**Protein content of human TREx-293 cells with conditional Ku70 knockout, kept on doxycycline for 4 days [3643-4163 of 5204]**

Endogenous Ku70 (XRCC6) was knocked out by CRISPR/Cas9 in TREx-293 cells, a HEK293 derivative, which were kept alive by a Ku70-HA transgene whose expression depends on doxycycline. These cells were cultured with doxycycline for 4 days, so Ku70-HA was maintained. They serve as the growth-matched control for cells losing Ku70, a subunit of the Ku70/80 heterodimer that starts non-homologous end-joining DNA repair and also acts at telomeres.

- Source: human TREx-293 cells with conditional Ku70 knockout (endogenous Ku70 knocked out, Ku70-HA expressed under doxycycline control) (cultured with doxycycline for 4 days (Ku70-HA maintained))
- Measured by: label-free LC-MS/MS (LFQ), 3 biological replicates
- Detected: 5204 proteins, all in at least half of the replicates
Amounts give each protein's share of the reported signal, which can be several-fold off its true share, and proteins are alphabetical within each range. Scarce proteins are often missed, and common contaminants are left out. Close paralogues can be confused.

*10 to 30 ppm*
- ABCC1 – Multidrug resistance-associated protein 1
- ACAD11 – Acyl-CoA dehydrogenase family member 11
- ACBD6 – Acyl-CoA-binding domain-containing protein 6
- ACOT13 – Acyl-coenzyme A thioesterase 13
- ACP2 – Lysosomal acid phosphatase
- ACTMAP – Actin maturation protease
- ACTR8 – Actin-related protein 8
- ADAM10 – Disintegrin and metalloproteinase domain-containing protein 10
- AGAP3 – Arf-GAP with GTPase, ANK repeat and PH domain-containing protein 3
- AGO2 – Protein argonaute-2
- AGPAT3 – 1-acyl-sn-glycerol-3-phosphate acyltransferase gamma
- ANKMY2 – Ankyrin repeat and MYND domain-containing protein 2
- ANKRD35 – Ankyrin repeat domain-containing protein 35
- ANKZF1 – tRNA endonuclease ANKZF1
- ANO6 – Anoctamin-6
- AP1G2 – AP-1 complex subunit gamma-like 2
- AP3S2 – AP-3 complex subunit sigma-2
- APOBEC3C – DNA dC->dU-editing enzyme APOBEC-3C
- ARHGAP5 – Rho GTPase-activating protein 5
- ARL8A – ADP-ribosylation factor-like protein 8A
- ASF1A – Histone chaperone ASF1A
- ASF1B – Histone chaperone ASF1B
- ASPM – Abnormal spindle-like microcephaly-associated protein
- ATG2B – Autophagy-related protein 2 homolog B
- ATR – Serine/threonine-protein kinase ATR
- ATRX – Transcriptional regulator ATRX
- AVEN – Cell death regulator Aven
- BABAM2 – BRISC and BRCA1-A complex member 2
- BAG5 – BAG family molecular chaperone regulator 5
- BAIAP2 – BAR/IMD domain-containing adapter protein 2
- BASP1 – Brain acid soluble protein 1
- BCKDK – Branched-chain alpha-ketoacid dehydrogenase kinase
- BLOC1S4 – Biogenesis of lysosome-related organelles complex 1 subunit 4
- BRD1 – Bromodomain-containing protein 1
- C15orf39 – Uncharacterized protein C15orf39
- C17orf75 – Protein Njmu-R1
- CCDC127 – Coiled-coil domain-containing protein 127
- CCDC8 – Coiled-coil domain-containing protein 8
- CCDC93 – Coiled-coil domain-containing protein 93
- CCNL2 – Cyclin-L2
- CCZ1/CCZ1B – Vacuolar fusion protein CCZ1 homolog
- CDKN2AIP – CDKN2A-interacting protein
- CENPH – Centromere protein H
- CHMP2B – Charged multivesicular body protein 2b
- CLK3 – Dual specificity protein kinase CLK3
- CLP1 – Polyribonucleotide 5'-hydroxyl-kinase Clp1
- CNOT8 – CCR4-NOT transcription complex subunit 8
- COMMD9 – COMM domain-containing protein 9
- COQ6 – Ubiquinone biosynthesis monooxygenase COQ6, mitochondrial
- COQ8B – Atypical kinase COQ8B, mitochondrial
- COQ9 – Ubiquinone biosynthesis protein COQ9, mitochondrial
- CPAP – Centrosomal P4.1-associated protein
- CPPED1 – Serine/threonine-protein phosphatase CPPED1
- CTDP1 – RNA polymerase II subunit A C-terminal domain phosphatase
- CTU1 – Cytoplasmic tRNA 2-thiolation protein 1
- DCTD – Deoxycytidylate deaminase
- DDA1 – DET1- and DDB1-associated protein 1
- DDX55 – ATP-dependent RNA helicase DDX55
- DDX59 – Probable ATP-dependent RNA helicase DDX59
- DENND4A – C-myc promoter-binding protein
- DERL2 – Derlin-2
- DHX35 – Probable ATP-dependent RNA helicase DHX35
- DTD1 – D-aminoacyl-tRNA deacylase 1
- DYSF – Dysferlin
- E2F4 – Transcription factor E2F4
- EARS2 – Nondiscriminating glutamyl-tRNA synthetase EARS2, mitochondrial
- EED – Polycomb protein EED
- EI24 – Etoposide-induced protein 2.4 homolog
- EIF1B – Eukaryotic translation initiation factor 1b
- EIPR1 – EARP and GARP complex-interacting protein 1
- ELMO2 – Engulfment and cell motility protein 2
- ENDOD1 – Endonuclease domain-containing 1 protein
- ERAL1 – GTPase Era, mitochondrial
- FBXO9 – F-box only protein 9
- FHIP2A – FHF complex subunit HOOK interacting protein 2A
- FKBP2 – Peptidyl-prolyl cis-trans isomerase FKBP2
- FLYWCH2 – FLYWCH family member 2
- FOXK1 – Forkhead box protein K1
- FOXK2 – Forkhead box protein K2
- FOXRED1 – FAD-dependent oxidoreductase domain-containing protein 1
- FRG1 – Protein FRG1
- FSAF1 – 40S small subunit processome assembly factor 1
- GALNT3 – Polypeptide N-acetylgalactosaminyltransferase 3
- GDAP1 – Ganglioside-induced differentiation-associated protein 1
- GFER – FAD-linked sulfhydryl oxidase ALR
- GLE1 – mRNA export factor GLE1
- GLRX5 – Glutaredoxin-related protein 5, mitochondrial
- GMPR2 – GMP reductase 2
- GOLGA5 – Golgin subfamily A member 5
- GPAT3 – Glycerol-3-phosphate acyltransferase 3
- GPATCH1 – G patch domain-containing protein 1
- GTF2A1 – Transcription initiation factor IIA subunit 1
- GUK1 – Guanylate kinase
- HAUS8 – HAUS augmin-like complex subunit 8
- HDHD2 – Haloacid dehalogenase-like hydrolase domain-containing protein 2
- HIRIP3 – HIRA-interacting protein 3
- HPCAL1 – Hippocalcin-like protein 1
- HS2ST1 – Heparan sulfate 2-O-sulfotransferase 1
- HSPA13 – Heat shock 70 kDa protein 13
- ICMT – Protein-S-isoprenylcysteine O-methyltransferase
- IGF1R – Insulin-like growth factor 1 receptor
- KIF20A – Kinesin-like protein KIF20A
- KLC4 – Kinesin light chain 4
- KMT2A – Histone-lysine N-methyltransferase 2A
- LAMTOR2 – Ragulator complex protein LAMTOR2
- LAMTOR3 – Ragulator complex protein LAMTOR3
- LCMT2 – tRNA wybutosine-synthesizing protein 4
- LGMN – Legumain
- LIMD1 – LIM domain-containing protein 1
- LONP2 – Lon protease homolog 2, peroxisomal
- LRCH2 – Leucine-rich repeat and calponin homology domain-containing protein 2
- LRRC57 – Leucine-rich repeat-containing protein 57
- LRRC8A – Volume-regulated anion channel subunit LRRC8A
- LSM5 – U6 snRNA-associated Sm-like protein LSm5
- LYRM7 – Complex III assembly factor LYRM7
- MALT1 – Mucosa-associated lymphoid tissue lymphoma translocation protein 1
- MAN1A1 – Mannosyl-oligosaccharide 1,2-alpha-mannosidase IA
- MEAK7 – MTOR-associated protein MEAK7
- MEN1 – Menin
- MIEF1 – Mitochondrial ribosome and complex I assembly factor AltMIEF1
- MLST8 – Target of rapamycin complex subunit LST8
- MMACHC – Cyanocobalamin reductase / alkylcobalamin dealkylase
- MOCS2 – Molybdopterin synthase catalytic subunit
- MRPL20 – Large ribosomal subunit protein bL20m
- MRPS11 – Small ribosomal subunit protein uS11m
- MRPS33 – Small ribosomal subunit protein mS33
- MRPS5 – Small ribosomal subunit protein uS5m
- MT-CO1 – Cytochrome c oxidase subunit 1
- MTA3 – Metastasis-associated protein MTA3
- MYCBP – c-Myc-binding protein
- MYLK – Myosin light chain kinase, smooth muscle
- NAF1 – H/ACA ribonucleoprotein complex non-core subunit NAF1
- NDUFC1 – NADH dehydrogenase [ubiquinone] 1 subunit C1, mitochondrial
- NDUFS6 – NADH dehydrogenase [ubiquinone] iron-sulfur protein 6, mitochondrial
- NEU1 – Sialidase-1
- NFU1 – NFU1 iron-sulfur cluster scaffold homolog, mitochondrial
- NFXL1 – NF-X1-type zinc finger protein NFXL1
- NIPSNAP1 – Protein NipSnap homolog 1
- NME7 – Nucleoside diphosphate kinase homolog 7
- NOMO2/NOMO3 – BOS complex subunit NOMO2
- NOPCHAP1 – NOP protein chaperone 1
- NSD2 – Histone-lysine N-methyltransferase NSD2
- NSUN4 – 5-cytosine rRNA methyltransferase NSUN4
- NSUN6 – tRNA (cytosine(72)-C(5))-methyltransferase NSUN6
- NT5DC3 – 5'-nucleotidase domain-containing protein 3
- NUDT3 – Diphosphoinositol polyphosphate phosphohydrolase 1
- ORC6 – Origin recognition complex subunit 6
- PAK1 – Serine/threonine-protein kinase PAK 1
- PALS1 – Protein PALS1
- PARD6B – Partitioning defective 6 homolog beta
- PARP2 – Poly [ADP-ribose] polymerase 2
- PCCB – Propionyl-CoA carboxylase beta chain, mitochondrial
- PDE4DIP – Myomegalin
- PDE6D – Retinal rod rhodopsin-sensitive cGMP 3',5'-cyclic phosphodiesterase subunit delta
- PDK1 – [Pyruvate dehydrogenase (acetyl-transferring)] kinase isozyme 1, mitochondrial
- PIBF1 – Progesterone-induced-blocking factor 1
- PINX1 – PIN2/TERF1-interacting telomerase inhibitor 1
- PLXNA1 – Plexin-A1
- PMF1 – Polyamine-modulated factor 1
- POLE4 – DNA polymerase epsilon subunit 4
- POLR3D – DNA-directed RNA polymerase III subunit RPC4
- POLR3H – DNA-directed RNA polymerase III subunit RPC8
- PPCS – Phosphopantothenate--cysteine ligase
- PPT2 – Lysosomal thioesterase PPT2
- PROCR – Endothelial protein C receptor
- PRXL2A – Peroxiredoxin-like 2A
- PTER – N-acetyltaurine hydrolase
- R3HCC1 – R3H and coiled-coil domain-containing protein 1
- RAI1 – Retinoic acid-induced protein 1
- RBM4B – RNA-binding protein 4B
- RMND5A – E3 ubiquitin-protein transferase RMND5A
- ROCK1 – Rho-associated protein kinase 1
- RPP38 – Ribonuclease P protein subunit p38
- RSL24D1 – Probable ribosome biogenesis protein RLP24
- RSRC2 – Arginine/serine-rich coiled-coil protein 2
- RWDD1 – RWD domain-containing protein 1
- SATB2 – DNA-binding protein SATB2
- SCAF1 – Splicing factor, arginine/serine-rich 19
- SEC24D – Protein transport protein Sec24D
- SELENBP1 – Methanethiol oxidase
- SELENOI – Ethanolaminephosphotransferase 1
- SEPHS2 – Selenide, water dikinase 2
- SH3BGRL3 – SH3 domain-binding glutamic acid-rich-like protein 3
- SHCBP1 – SHC SH2 domain-binding protein 1
- SLAIN2 – SLAIN motif-containing protein 2
- SLC30A7 – Zinc transporter 7
- SLC35F2 – Solute carrier family 35 member F2
- SLC4A2 – Anion exchange protein 2
- SLC5A6 – Sodium-dependent multivitamin transporter
- SMG8 – Nonsense-mediated mRNA decay factor SMG8
- SMIM20 – Small integral membrane protein 20
- SNAP29 – Synaptosomal-associated protein 29
- SPG21 – Maspardin
- SPNS1 – Protein spinster homolog 1
- STK39 – STE20/SPS1-related proline-alanine-rich protein kinase
- STX10 – Syntaxin-10
- STX16 – Syntaxin-16
- SYNJ2BP – Synaptojanin-2-binding protein
- SYNRG – Synergin gamma
- TAF9B/TAF9 – Transcription initiation factor TFIID subunit 9B
- TAP1 – Antigen peptide transporter 1
- TBC1D24 – TBC1 domain family member 24
- TCEAL4 – Transcription elongation factor A protein-like 4
- TCF12 – Transcription factor 12
- TDP1 – Tyrosyl-DNA phosphodiesterase 1
- THADA – tRNA (32-2'-O)-methyltransferase regulator THADA
- THOC7 – THO complex subunit 7
- TNKS1BP1 – 182 kDa tankyrase-1-binding protein
- TNRC6A – Trinucleotide repeat-containing gene 6A protein
- TOPBP1 – DNA topoisomerase 2-binding protein 1
- TPRKB – EKC/KEOPS complex subunit TPRKB
- TRIM32 – E3 ubiquitin-protein ligase TRIM32
- TSC2 – Tuberin
- TSEN54 – tRNA-splicing endonuclease subunit Sen54
- TUBB3 – Tubulin beta-3 chain
- UBE2R2 – Ubiquitin-conjugating enzyme E2 R2
- UBR7 – Putative E3 ubiquitin-protein ligase UBR7
- URGCP – Up-regulator of cell proliferation
- USP8 – Ubiquitin carboxyl-terminal hydrolase 8
- VCPIP1 – Deubiquitinating protein VCPIP1
- VPS18 – Vacuolar protein sorting-associated protein 18 homolog
- VPS37B – Vacuolar protein sorting-associated protein 37B
- VPS51 – Vacuolar protein sorting-associated protein 51 homolog
- WASHC4 – WASH complex subunit 4
- WASHC5 – WASH complex subunit 5
- XPO4 – Exportin-4
- ZIC2 – Zinc finger protein ZIC 2
- ZNF384 – Zinc finger protein 384
- ZNF451 – E3 SUMO-protein ligase ZNF451
- ZNF593 – Zinc finger protein 593

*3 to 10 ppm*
- AARSD1 – Alanyl-tRNA editing protein Aarsd1
- ABT1 – Activator of basal transcription 1
- ACTBL2 – Beta-actin-like protein 2
- ACTR6 – Actin-related protein 6
- AIDA – Axin interactor, dorsalization-associated protein
- ALDH6A1 – Methylmalonate-semialdehyde/malonate-semialdehyde dehydrogenase [acylating], mitochondrial
- AMFR – E3 ubiquitin-protein ligase AMFR
- ANAPC10 – Anaphase-promoting complex subunit 10
- ANAPC16 – Anaphase-promoting complex subunit 16
- ANKRD26 – Ankyrin repeat domain-containing protein 26
- AP1S1 – AP-1 complex subunit sigma-1A
- APLP2 – Amyloid beta precursor like protein 2
- APOOL – MICOS complex subunit MIC27
- ARFGEF2 – Brefeldin A-inhibited guanine nucleotide-exchange protein 2
- ARID3B – AT-rich interactive domain-containing protein 3B
- ARID4B – AT-rich interactive domain-containing protein 4B
- ARK2N – Protein ARK2N
- ARMC10 – Armadillo repeat-containing protein 10
- ASB6 – Ankyrin repeat and SOCS box protein 6
- ATAD5 – ATPase family AAA domain-containing protein 5
- ATE1 – Arginyl-tRNA--protein transferase 1
- ATG5 – Autophagy protein 5
- ATRN – Attractin
- B3GAT3 – Galactosylgalactosylxylosylprotein 3-beta-glucuronosyltransferase 3
- BABAM1 – BRISC and BRCA1-A complex member 1
- BCAS3 – BCAS3 microtubule associated cell migration factor
- BET1 – BET1 homolog
- BRK1 – Protein BRICK1
- C11orf54 – Ester hydrolase C11orf54
- C15orf40 – UPF0235 protein C15orf40
- C19orf47 – Uncharacterized protein C19orf47
- C1orf50 – Uncharacterized protein C1orf50
- C1orf52 – UPF0690 protein C1orf52
- C2CD5 – C2 domain-containing protein 5
- CAND2 – Cullin-associated NEDD8-dissociated protein 2
- CARMIL1 – F-actin-uncapping protein LRRC16A
- CARNMT1 – Carnosine N-methyltransferase
- CD44 – CD44 antigen
- CDC20 – Cell division cycle protein 20 homolog
- CDC42BPA – Serine/threonine-protein kinase MRCK alpha
- CDCA3 – Cell division cycle-associated protein 3
- CDS2 – Phosphatidate cytidylyltransferase 2
- CEPT1 – Choline/ethanolaminephosphotransferase 1
- CHD7 – Chromodomain-helicase-DNA-binding protein 7
- CLN5 – Bis(monoacylglycero)phosphate synthase CLN5
- COA1 – Cytochrome c oxidase assembly factor 1 homolog
- COA7 – Cytochrome c oxidase assembly factor 7
- COL4A2 – Collagen alpha-2(IV) chain
- COL6A1 – Collagen alpha-1(VI) chain
- COQ5 – 2-methoxy-6-polyprenyl-1,4-benzoquinol methylase, mitochondrial
- COQ7 – NADPH-dependent 3-demethoxyubiquinone 3-hydroxylase, mitochondrial
- COX11 – Cytochrome c oxidase assembly protein COX11, mitochondrial
- COX5A – Cytochrome c oxidase subunit 5A, mitochondrial
- CSRP1 – Cysteine and glycine-rich protein 1
- CTH – Cystathionine gamma-lyase
- CUL7 – Cullin-7
- CYBA – Cytochrome b-245 light chain
- DAXX – Death domain-associated protein 6
- DCAF8 – DDB1- and CUL4-associated factor 8
- DCLK1 – Serine/threonine-protein kinase DCLK1
- DENND10/DENND10P1 – DENN domain-containing protein 10
- DGKE – Diacylglycerol kinase epsilon
- DHTKD1 – 2-oxoadipate dehydrogenase complex component E1
- DNAJC1 – DnaJ homolog subfamily C member 1
- DNM3 – Dynamin-3
- DONSON – Protein downstream neighbor of Son
- DYM – Dymeclin
- ECE1 – Endothelin-converting enzyme 1
- EPCAM – Epithelial cell adhesion molecule
- ERGIC3 – Endoplasmic reticulum-Golgi intermediate compartment protein 3
- EXD2 – Exonuclease 3'-5' domain-containing protein 2
- FADS2 – Acyl-CoA 6-desaturase
- FARS2 – Phenylalanine--tRNA ligase, mitochondrial
- FAS – Tumor necrosis factor receptor superfamily member 6
- FBRS – Probable fibrosin-1
- FBXO22 – F-box only protein 22
- FBXO7 – F-box only protein 7
- FEM1B – Protein fem-1 homolog B
- FIRRM – FIGNL1-interacting regulator of recombination and mitosis
- FKBP11 – Peptidyl-prolyl cis-trans isomerase FKBP11
- FSD1 – Fibronectin type III and SPRY domain-containing protein 1
- FTH1 – Ferritin heavy chain
- FTL – Ferritin light chain
- FUCA2 – Plasma alpha-L-fucosidase
- GCC2 – GRIP and coiled-coil domain-containing protein 2
- GCFC2 – Intron Large complex component GCFC2
- GEMIN2 – Gem-associated protein 2
- GGA1 – ADP-ribosylation factor-binding protein GGA1
- GGPS1 – Geranylgeranyl pyrophosphate synthase
- GGT7 – Glutathione hydrolase 7
- GIT2 – ARF GTPase-activating protein GIT2
- GLDC – Glycine dehydrogenase (decarboxylating), mitochondrial
- GLRX – Glutaredoxin-1
- GMPPA – Mannose-1-phosphate guanylyltransferase regulatory subunit alpha
- GNAQ – Guanine nucleotide-binding protein G(q) subunit alpha
- GPATCH8 – G patch domain-containing protein 8
- GPRC5A – Retinoic acid-induced protein 3
- GPSM1 – G-protein-signaling modulator 1
- GRAMD1C – Protein Aster-C
- GSTA4 – Glutathione S-transferase A4
- GTPBP3 – 5-taurinomethyluridine-[tRNA] synthase subunit GTPB3, mitochondrial
- GTSE1 – G2 and S phase-expressed protein 1
- HEATR5B – HEAT repeat-containing protein 5B
- HEATR6 – HEAT repeat-containing protein 6
- HEMK2 – Methyltransferase HEMK2
- HIGD1A – HIG1 domain family member 1A, mitochondrial
- HMCES – Abasic site processing protein HMCES
- HPS6 – BLOC-2 complex member HPS6
- HSF1 – Heat shock factor protein 1
- IFRD1 – Interferon-related developmental regulator 1
- IFT74 – Intraflagellar transport protein 74 homolog
- IKBKB – Inhibitor of nuclear factor kappa-B kinase subunit beta
- INTS11 – Integrator complex subunit 11
- INTS14 – Integrator complex subunit 14
- ITGA6 – Integrin alpha-6
- KBTBD6 – Kelch repeat and BTB domain-containing protein 6
- KIAA2013 – Uncharacterized protein KIAA2013
- KIF1C – Kinesin-like protein KIF1C
- KIF3A – Kinesin-like protein KIF3A
- KMT2B – Histone-lysine N-methyltransferase 2B
- LGALSL – Galectin-related protein
- LMO7 – LIM domain only protein 7
- LRRC1 – Leucine-rich repeat-containing protein 1
- LSG1 – Large subunit GTPase 1 homolog
- MAEA – E3 ubiquitin-protein transferase MAEA
- MAP7D2 – MAP7 domain-containing protein 2
- MAPK13 – Mitogen-activated protein kinase 13
- MAPK9 – Mitogen-activated protein kinase 9
- MCU – Calcium uniporter protein, mitochondrial
- MCUB – Calcium uniporter regulatory subunit MCUb, mitochondrial
- MDP1 – Magnesium-dependent phosphatase 1
- MED12 – Mediator of RNA polymerase II transcription subunit 12
- MED14 – Mediator of RNA polymerase II transcription subunit 14
- MED16 – Mediator of RNA polymerase II transcription subunit 16
- MED24 – Mediator of RNA polymerase II transcription subunit 24
- MED8 – Mediator of RNA polymerase II transcription subunit 8
- METTL14 – N(6)-adenosine-methyltransferase non-catalytic subunit METTL14
- MIS12 – Protein MIS12 homolog
- MMS22L – Protein MMS22-like
- MON1A – Vacuolar fusion protein MON1 homolog A
- MRPL18 – Large ribosomal subunit protein uL18m
- MRPL32 – Large ribosomal subunit protein bL32m
- MRPL53 – Large ribosomal subunit protein mL53
- MRPS14 – Small ribosomal subunit protein uS14m
- MSMO1 – Methylsterol monooxygenase 1
- MTF2 – Metal-response element-binding transcription factor 2
- MTMR2 – Phosphatidylinositol-3,5-bisphosphate 3-phosphatase MTMR2
- NAGLU – Alpha-N-acetylglucosaminidase
- NBEA – Neurobeachin
- NCAPH2 – Condensin-2 complex subunit H2
- NCEH1 – Neutral cholesterol ester hydrolase 1
- NCK1 – SH2/SH3 adapter protein NCK1
- NDUFAF7 – Protein arginine methyltransferase NDUFAF7, mitochondrial
- NDUFB5 – NADH dehydrogenase [ubiquinone] 1 beta subcomplex subunit 5, mitochondrial
- NHERF2 – Na(+)/H(+) exchange regulatory cofactor NHE-RF2
- NOP10 – H/ACA ribonucleoprotein complex subunit 3
- NR2F2 – COUP transcription factor 2
- NRDE2 – Nuclear exosome regulator NRDE2
- NSD3 – Histone-lysine N-methyltransferase NSD3
- NSRP1 – Nuclear speckle splicing regulatory protein 1
- NTHL1 – Endonuclease III-like protein 1
- NUBPL – Iron-sulfur cluster transfer protein NUBPL
- NUDT11 – Diphosphoinositol polyphosphate phosphohydrolase 3-beta
- NUDT12 – NAD-capped RNA hydrolase NUDT12
- ODR4 – Protein odr-4 homolog
- OIP5 – Protein Mis18-beta
- PAM16 – Mitochondrial import inner membrane translocase subunit TIM16
- PANK3 – Pantothenate kinase 3
- PCF11 – Pre-mRNA cleavage complex 2 protein Pcf11
- PCYOX1L – Prenylcysteine oxidase 1-like
- PDPK1/PDPK2P – 3-phosphoinositide-dependent protein kinase 1
- PDZD8 – PDZ domain-containing protein 8
- PHC2 – Polyhomeotic-like protein 2
- PHF14 – PHD finger protein 14
- PHF5A – PHD finger-like domain-containing protein 5A
- PHKB – Phosphorylase b kinase regulatory subunit beta
- PIAS1 – E3 SUMO-protein ligase PIAS1
- PIGG – GPI ethanolamine phosphate transferase 2, catalytic subunit
- PIP4P1 – Type 1 phosphatidylinositol 4,5-bisphosphate 4-phosphatase
- PKP4 – Plakophilin-4
- PLCB3 – 1-phosphatidylinositol 4,5-bisphosphate phosphodiesterase beta-3
- PMS1 – PMS1 protein homolog 1
- POLR3E – DNA-directed RNA polymerase III subunit RPC5
- PON2 – Serum paraoxonase/arylesterase 2
- PPFIA1 – Liprin-alpha-1
- PPP1R14C – Protein phosphatase 1 regulatory subunit 14C
- PRKD2 – Serine/threonine-protein kinase D2
- PSPH – Phosphoserine phosphatase
- PTCD1 – Pentatricopeptide repeat-containing protein 1, mitochondrial
- PTGR3 – Prostaglandin reductase 3
- RAB24 – Ras-related protein Rab-24
- RABL3 – Rab-like protein 3
- RANGRF – Ran guanine nucleotide release factor
- RBMXL1 – RNA binding motif protein, X-linked-like-1
- RETSAT – All-trans-retinol 13,14-reductase
- RFK – Riboflavin kinase
- RFT1 – Man(5)GlcNAc(2)-PP-dolichol translocation protein RFT1
- RICTOR – Rapamycin-insensitive companion of mTOR
- RING1 – E3 ubiquitin-protein ligase RING1
- RMND1 – Required for meiotic nuclear division protein 1 homolog
- RNASET2 – Ribonuclease T2
- RNF25 – E3 ubiquitin-protein ligase RNF25
- RPP40 – Ribonuclease P protein subunit p40
- RPS6KA1 – Ribosomal protein S6 kinase alpha-1
- RPS6KA5 – Ribosomal protein S6 kinase alpha-5
- RPS6KB1 – Ribosomal protein S6 kinase beta-1
- RPTOR – Regulatory-associated protein of mTOR
- RSRC1 – Serine/Arginine-related protein 53
- RXRB – Retinoic acid receptor RXR-beta
- SAAL1 – Protein SAAL1
- SASS6 – Spindle assembly abnormal protein 6 homolog
- SCRN2 – Secernin-2
- SCRN3 – Secernin-3
- SDE2 – Splicing regulator SDE2
- SELENOS – Selenoprotein S
- SEPTIN10 – Septin-10
- SETD7 – Histone-lysine N-methyltransferase SETD7
- SH3BGRL2 – SH3 domain-binding glutamic acid-rich-like protein 2
- SKA1 – SKA complex subunit 1
- SLC25A19 – Mitochondrial thiamine pyrophosphate carrier
- SLC25A21 – Mitochondrial 2-oxodicarboxylate carrier
- SLC35A2 – UDP-galactose translocator
- SLC35E1 – Solute carrier family 35 member E1
- SMAD5 – Mothers against decapentaplegic homolog 5
- SMAP2 – Stromal membrane-associated protein 2
- SMARCA1 – SWI/SNF-related matrix-associated actin-dependent regulator of chromatin subfamily A member 1
- SMARCA2 – SWI/SNF-related matrix-associated actin-dependent regulator of chromatin subfamily A member 2
- SMG1 – Serine/threonine-protein kinase SMG1
- SMG5 – Nonsense-mediated mRNA decay factor SMG5
- SMIM8 – Small integral membrane protein 8
- SNAP47 – Synaptosomal-associated protein 47
- SNCA/SNCB – Alpha-synuclein
- SNRNP27 – U4/U6.U5 small nuclear ribonucleoprotein 27 kDa protein
- SNUPN – Snurportin-1
- SOS1 – Son of sevenless homolog 1
- SQLE – Squalene monooxygenase
- SRA1 – Steroid receptor RNA activator 1
- SRXN1 – Sulfiredoxin-1
- STEAP3 – Metalloreductase STEAP3
- STK10 – Serine/threonine-protein kinase 10
- STK38 – Serine/threonine-protein kinase 38
- STMN2 – Stathmin-2
- SURF1 – Surfeit locus protein 1
- SYT16 – Synaptotagmin-16
- TAF2 – Transcription initiation factor TFIID subunit 2
- TAF5 – Transcription initiation factor TFIID subunit 5
- TAP2 – Antigen peptide transporter 2
- TBC1D23 – TBC1 domain family member 23
- TBP/TBPL2 – TATA-box-binding protein
- TBPL1 – TATA box-binding protein-like 1
- TDRP – Testis development-related protein
- TFB2M – Dimethyladenosine transferase 2, mitochondrial
- THTPA – Thiamine-triphosphatase
- TIMM29 – Mitochondrial import inner membrane translocase subunit Tim29
- TMBIM6 – Bax inhibitor 1
- TMEM192 – Transmembrane protein 192
- TMEM9/TMEM9B – Proton-transporting V-type ATPase complex assembly regulator TMEM9
- TMX2 – Thioredoxin-related transmembrane protein 2
- TNIK – TRAF2 and NCK-interacting protein kinase
- TOM1 – Target of Myb1 membrane trafficking protein
- TRAF2 – TNF receptor-associated factor 2
- TRAFD1 – TRAF-type zinc finger domain-containing protein 1
- TRIM65 – E3 ubiquitin-protein ligase TRIM65
- TRIP4 – Activating signal cointegrator 1
- TSPYL1 – Testis-specific Y-encoded-like protein 1
- TTI1 – TELO2-interacting protein 1 homolog
- UBAC1 – Ubiquitin-associated domain-containing protein 1
- UBE2D1/UBE2D4 – Ubiquitin-conjugating enzyme E2 D1
- UBIAD1 – UbiA prenyltransferase domain-containing protein 1
- UBL7 – Ubiquitin-like protein 7
- UBR2 – E3 ubiquitin-protein ligase UBR2
- UBXN8 – UBX domain-containing protein 8
- ULK3 – Serine/threonine-protein kinase ULK3
- UNK – RING finger protein unkempt homolog
- USP13 – Ubiquitin carboxyl-terminal hydrolase 13
- UTP3 – Something about silencing protein 10
- VASP – Vasodilator-stimulated phosphoprotein
- VPS35L – VPS35 endosomal protein-sorting factor-like
- VPS72 – Vacuolar protein sorting-associated protein 72 homolog
- WBP4 – WW domain-binding protein 4
- WDR45B – WD repeat domain phosphoinositide-interacting protein 3
- WRAP53 – Telomerase Cajal body protein 1
- XPNPEP3 – Xaa-Pro aminopeptidase 3
- XPO6 – Exportin-6
- XRCC3 – DNA repair protein XRCC3
- YBEY – Endoribonuclease YbeY
- YIPF3 – Protein YIPF3
- ZDHHC13 – Palmitoyltransferase ZDHHC13
- ZMAT2 – Zinc finger matrin-type protein 2
- ZNF281 – Zinc finger protein 281
- ZNF830 – Zinc finger protein 830